## Oryza sativa Os12g0604800 protein (Os12g0604800)

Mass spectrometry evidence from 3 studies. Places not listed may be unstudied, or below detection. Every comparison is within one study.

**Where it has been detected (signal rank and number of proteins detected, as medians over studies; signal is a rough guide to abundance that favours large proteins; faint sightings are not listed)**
cultured cells — #1100 of 1900 (1 study)
leaf — #3000 of 7700 (2 studies, 2600 to 3400)
seed — #3700 of 6000 (1 study)

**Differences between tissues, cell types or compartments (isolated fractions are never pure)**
seed vs leaf — Oryza sativa — 2× lower (n=3)